TG 55:1

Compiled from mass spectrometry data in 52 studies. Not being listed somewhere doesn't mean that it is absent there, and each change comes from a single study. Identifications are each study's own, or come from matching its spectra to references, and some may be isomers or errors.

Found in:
blood plasma (Homo sapiens)  9 studies
blood serum (Homo sapiens)  6 studies
liver (Mus musculus)  4 studies
blood plasma (Rattus norvegicus)  4 studies
subcutaneous adipose tissue (Homo sapiens)  3 studies
visceral adipose tissue (Homo sapiens)  2 studies
Huh-7 Lok cells (Homo sapiens)  2 studies
liver (Homo sapiens)  2 studies
sciatic nerve (Mus musculus)  2 studies
liver (Rattus norvegicus)  2 studies
eggs (Aedes albopictus)  1 study
bulb (Allium sativum)  1 study
seed (Arabidopsis thaliana)  1 study
blood plasma (Bos taurus)  1 study
fruit (Fragaria x ananassa)  1 study
MDA-MB-468 cells (Homo sapiens)  1 study
adipocytes (Homo sapiens)  1 study
Huh7 cells (Homo sapiens)  1 study
GSC 8-11 cells (Homo sapiens)  1 study
K562 cells (Homo sapiens)  1 study
prostate (Homo sapiens)  1 study
22Rv1 cells (Homo sapiens)  1 study
Hep3B cells (Homo sapiens)  1 study
dorsal root ganglion (Mus musculus)  1 study
blood plasma (Mus musculus)  1 study
epididymal adipose tissue (Mus musculus)  1 study
skeletal muscle (Mus musculus)  1 study
kidney (Mus musculus)  1 study
lung airways (Mus musculus)  1 study
heart (Mus musculus)  1 study
inguinal adipose tissue (Mus musculus)  1 study
perigonadal adipose tissue (Mus musculus)  1 study
MC38 tumor (Mus musculus)  1 study
visceral adipose tissue (Mus musculus)  1 study
supraspinatus muscle (Rattus norvegicus)  1 study
colon (Rattus norvegicus)  1 study
intestinal neoplasm (Rattus norvegicus)  1 study
blood serum (Rattus norvegicus)  1 study
heart (Rattus norvegicus)  1 study
kidney (Rattus norvegicus)  1 study
lung (Rattus norvegicus)  1 study
fruit (Solanum lycopersicum)  1 study

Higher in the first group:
blood plasma of rats fed a low-fat control diet | after meal vs before meal, control low-fat diet | 2.2× (n=10)
blood plasma of rats fed a high-fat diet | after meal vs before meal, high-fat diet | 1.7× (n=10)
blood plasma of rats fed a high-fat diet vs blood plasma of rats fed a low-fat control diet | high-fat diet vs low-fat control diet, before meal | 1.6× (n=10)
dorsal root ganglia of male C57BL/6 mice | high-fat diet vs control diet, at 24 weeks | 4.8× (n=10)
liver of adult male C57BL/6JRcc mice | high-fat diet vs control diet after lactation, control diet from mother and during lactation | 7.5× (n=3)
sciatic nerve of mice | db/db diabetic vs db/m control | 2× (n=10)
left supraspinatus muscle of rats | 60 days after rotator cuff tear vs before tear | 4.3× (n=5)

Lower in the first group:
serum of adult male and female Sprague-Dawley rats | repeated closed-head impacts vs sham, 4 h after | 2.1× (n=11)
dorsal root ganglia of male C57BL/6 mice | diet reversal to 10% fat vs continued high-fat diet, at 24 weeks | 2.2× (n=10)